**Naturally occurring tomato peptides below 3 kDa in uninoculated lyophilized-tomato culture medium**

Minimal salt medium supplemented with lyophilized tomato is used as a virulence-inducing growth medium for the gray mold fungus Botrytis cinerea. This uninoculated flask was incubated alongside the fungal cultures. Peptides below 3 kDa were then collected from the clarified liquid by ultrafiltration, acetone precipitation and C18 cleanup. They were identified without any enzymatic digestion, so each row is a tomato protein that gave rise to endogenous peptide fragments already present in the medium.

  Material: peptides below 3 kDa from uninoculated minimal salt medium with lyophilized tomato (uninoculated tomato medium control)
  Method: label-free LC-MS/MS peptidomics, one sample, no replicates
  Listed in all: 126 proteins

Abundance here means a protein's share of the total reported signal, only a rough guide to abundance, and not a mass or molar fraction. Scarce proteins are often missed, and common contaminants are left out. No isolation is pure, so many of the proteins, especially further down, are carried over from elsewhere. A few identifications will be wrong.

id	accession	protein name	amount (ppm)
ASR1	Q08655	Abscisic stress-ripening protein 1	88000
A0A3Q7I6G7	A0A3Q7I6G7	Cupin type-1 domain-containing protein	84000
LOC101258989	A0A3Q7IWI5	Cupin type-1 domain-containing protein	62000
LOX1.2	P38416	Linoleate 9S-lipoxygenase B	57000
PME2.1	P09607	Pectinesterase 2.1	53000
LOC101252924	A0A3Q7I4W4	Cupin type-1 domain-containing protein	36000
P17786	P17786	Elongation factor 1-alpha	36000
SODCC.5	Q43779	Superoxide dismutase [Cu-Zn] 2	35000
LOC101253426	A0A3Q7I7H2	Cupin type-1 domain-containing protein	29000
ACO3	P10967	1-aminocyclopropane-1-carboxylate oxidase homolog	26000
A0A3Q7H3Z8	A0A3Q7H3Z8	SHSP domain-containing protein	24000
A0A3Q7FEY7	A0A3Q7FEY7	Uncharacterized protein	23000
LOC101257132	A0A3Q7IRS5	Uncharacterized protein	21000
A0A3Q7FJI3	A0A3Q7FJI3	Fe2OG dioxygenase domain-containing protein	20000
FBA7	A0A3Q7HX95	Fructose-bisphosphate aldolase	20000
E4	P54153	Peptide methionine sulfoxide reductase	19000
PIP2-6	A0A3Q7J0B2	Aquaporin PIP2-6	15000
Q96484	Q96484	Actin-52	13000
TIV1	P29000	Acid beta-fructofuranosidase	13000
SAHH	A0A3Q7I9U4	Adenosylhomocysteinase	12000
LOC101249653	A0A3Q7GXI4	Oleosin	12000
A0A3Q7J4F0	A0A3Q7J4F0	Adenosylhomocysteinase	12000
PGH1	P26300	Enolase	11000
PG2	P05117	Polygalacturonase-2	11000
PR1B1	P04284	Pathogenesis-related leaf protein 6	11000
LOC101250018	A0A3Q7HGQ3	Uncharacterized protein	10000
LOC101248455	A0A3Q7J2T1	Aconitate hydratase	10000
LOC101258673	A0A3Q7HDP5	Aspartic proteinase	9500
A0A3Q7ESN2	A0A3Q7ESN2	Alpha/beta hydrolase fold-3 domain-containing protein	8500
LOC101251054	A0A3Q7FS97	Lactoylglutathione lyase	7800
LOC101252190	A0A3Q7GV32	Uncharacterized protein	7500
ADH2	P28032	Alcohol dehydrogenase 2	7100
A0A3Q7I9H4	A0A3Q7I9H4	Bet v I/Major latex protein domain-containing protein	7100
LOC101255164	A0A3Q7IYI9	Uncharacterized protein	7000
LOC101248302	A0A3Q7GRY8	40S ribosomal protein S26	6100
CAT1	P30264	Catalase isozyme 1	6000
LOC101248935	A0A3Q7IRS4	UTP--glucose-1-phosphate uridylyltransferase	5900
A0A3Q7GM93	A0A3Q7GM93	pectinesterase	5700
LOC101245975	A0A3Q7HT88	ACB domain-containing protein	5700
CYP	P21568	Peptidyl-prolyl cis-trans isomerase	5600
LOC101259649	A0A3Q7HC92	Seed biotin-containing protein SBP65	5300
A0A3Q7HXW1	A0A3Q7HXW1	SCP domain-containing protein	5100
A0A3Q7J1U2	A0A3Q7J1U2	Cupin type-1 domain-containing protein	4900
LOC101258987	A0A3Q7IS88	Plant heme peroxidase family profile domain-containing protein	4800
A0A3Q7I5Y6	A0A3Q7I5Y6	Cupin type-1 domain-containing protein	4700
LOC101255143	A0A3Q7EQ90	STI1/HOP DP domain-containing protein	4700
A0A3Q7FX57	A0A3Q7FX57	Uncharacterized protein	4500
CD1	G1DEX3	Cutin-deficient 1 protein	4300
LOC101250773	A0A3Q7G0R2	Lipase	4300
A0A3Q7ELA6	A0A3Q7ELA6	FAS1 domain-containing protein	4300
LOC100750252	E1AZA3	Late embryogenesis abundant protein	4300
PETE	P17340	Plastocyanin, chloroplastic	4200
K4B017	K4B017	Ubiquitin-like domain-containing protein	4100
A0A3Q7IXE6	A0A3Q7IXE6	Patellin-3	4000
LOC101255514	A0A3Q7HE03	Heme-binding protein 2	3800
TIP3	K4BEV4	Tonoplast intrinsic protein 32	3700
Q08451	Q08451	Probable aquaporin PIP-type pTOM75	3600
LOC101259407	A0A3Q7J4T9	Oleosin	3500
TIL	Q38JD4	Temperature-induced lipocalin	3500
A0A3Q7JMX3	A0A3Q7JMX3	Leucine-rich repeat-containing N-terminal plant-type domain-containing protein	3400
A0A3Q7FN93	A0A3Q7FN93	Pectinesterase inhibitor domain-containing protein	3000
A0A3Q7HXB6	A0A3Q7HXB6	Peroxin/Ferlin domain-containing protein	2700
A0A3Q7H003	A0A3Q7H003	Uncharacterized protein	2700
IPMS2	A0A3Q7HIX0	2-isopropylmalate synthase	2600
LOC101248052	A0A3Q7EQY6	glutathione transferase	2600
LOC101268303	A0A3Q7HSP3	Oleosin	2400
LOC101260517	A0A3Q7FPK3	Peroxiredoxin	2400
CIP3	Q2VY16	peptidylprolyl isomerase	2300
A0A3Q7FPN1	A0A3Q7FPN1	Pectate lyase	2100
A0A3Q7FHJ9	A0A3Q7FHJ9	Cytochrome b5 heme-binding domain-containing protein	2000
RanBP1	Q94K24	Ran binding protein-1	1900
LOC101261919	A0A3Q7GD18	ATP synthase subunit beta	1900
LOC101251804	A0A3Q7E9D6	Ribosomal protein L7Ae/L30e/S12e/Gadd45 domain-containing protein	1800
LOC101259487	K4B3K5	Dehydrin	1700
K4DI20	K4DI20	EF-hand domain-containing protein	1700
LOC101267949	A0A3Q7JG98	RT-TIP	1700
LOC101247056	A0A3Q7IVC8	Uncharacterized protein	1600
LOC101257269	A0A3Q7GSM2	Alpha-galactosidase	1600
A0A3Q7F952	A0A3Q7F952	Clp R domain-containing protein	1500
LOC101267442	A0A3Q7EDE4	V-type proton ATPase subunit S1/VOA1 transmembrane domain-containing protein	1400
A0A3Q7F7X3	A0A3Q7F7X3	Bifunctional inhibitor/plant lipid transfer protein/seed storage helical domain-containing protein	1400
LOC544282	Q96489	Class II small heat shock protein Le-HSP17.6	1300
P30221	P30221	17.8 kDa class I heat shock protein	1300
P37218	P37218	Histone H1	1200
LOC101256176	A0A3Q7G067	Methyltransferase type 11 domain-containing protein	1100
A0A3Q7I9A3	A0A3Q7I9A3	Protein kinase domain-containing protein	1000
A0A3Q7FEB3	A0A3Q7FEB3	40S ribosomal protein SA	1000
A0A3Q7I7G3	A0A3Q7I7G3	SMP domain-containing protein	920
LOC101250895	A0A3Q7GQ09	Oleosin	850
A0A3Q7ETE6	A0A3Q7ETE6	Uncharacterized protein	850
A0A3Q7ENN1	A0A3Q7ENN1	Calreticulin	730
LOC101267358	A0A3Q7IHS3	Chitin-binding type-1 domain-containing protein	710
A0A3Q7EL64	A0A3Q7EL64	60S ribosomal protein L36	610
MCA1	K4CWY6	Metacaspase	580
LOC101266452	A0A3Q7EI02	Peptide-methionine (R)-S-oxide reductase	560
LOC101244002	A0A3Q7HLM8	Glucose-methanol-choline oxidoreductase N-terminal domain-containing protein	520
A0A3Q7JQE3	A0A3Q7JQE3	Translation elongation factor EF1B beta/delta subunit guanine nucleotide exchange domain-containing protein	490
LOC101264707	A0A3Q7J9S1	dihydroxy-acid dehydratase	460
A0A3Q7H318	A0A3Q7H318	HD domain-containing protein	450
A0A3Q7ILY0	A0A3Q7ILY0	Fructose-bisphosphate aldolase	430
HSP16-9	A0A3Q7G6T1	SHSP domain-containing protein	430
LOC101266991	A0A3Q7F4L8	Clathrin light chain	430
A0A3Q7FAA3	A0A3Q7FAA3	40S ribosomal protein S12	400
TFT4	P42652	14-3-3 protein 4	390
A0A3Q7GBW7	A0A3Q7GBW7	Catalase	360
A0A3Q7F9F5	A0A3Q7F9F5	Dehydrin	350
PMEU1	Q43143	Pectinesterase/pectinesterase inhibitor U1	350
A0A3Q7J3T3	A0A3Q7J3T3	Ketosynthase (KS) domain-containing protein	340
A0A3Q7FW21	A0A3Q7FW21	Uncharacterized protein	310
LOC101244012	A0A3Q7I4P2	Aspartate aminotransferase	280
LOC101262737	A0A3Q7HRC2	DUF642 domain-containing protein	270
Q9AXQ3	Q9AXQ3	Eukaryotic translation initiation factor 5A-4	200
A0A3Q7HJ62	A0A3Q7HJ62	Water stress and hypersensitive response domain-containing protein	190
A0A3Q7GZI4	A0A3Q7GZI4	CCHC-type domain-containing protein	180
A0A3Q7GZ60	A0A3Q7GZ60	ASR4 protein	160
ME1	A0A3Q7JAV3	Malic enzyme	150
A0A3Q7FZG5	A0A3Q7FZG5	UDP-glucuronate decarboxylase	120
LOC101263096	A0A3Q7JDM3	Ubiquitin-fold modifier 1	120
LeEXP1	O04359	Expansin	120
LOC101257906	A0A3Q7IDN2	Pectin acetylesterase	100
LOC101258912	A0A3Q7F8Y5	Uncharacterized protein	92
LOC101256911	A0A3Q7IRM7	pyruvate decarboxylase	76
GLX1	Q42891	Lactoylglutathione lyase	72
LOC101055529	G8Z278	Hop-interacting protein THI111	68
LOC101267427	A0A3Q7HEB3	Mannosyltransferase	39
LOC101268021	A0A3Q7HZQ6	Nascent polypeptide-associated complex subunit beta	32

Several top entries are ripening-associated fruit proteins, such as abscisic stress-ripening protein 1, pectinesterase, polygalacturonase-2 and an ACC oxidase homolog. Seed proteins also feature: cupin-domain storage globulins, oleosin, SBP65 and a late embryogenesis abundant protein, consistent with whole fruit including seeds. The values are each parent protein's share of the total peptide signal in the sample, not amounts of peptide, and they say nothing about the amount of intact protein in the tomato.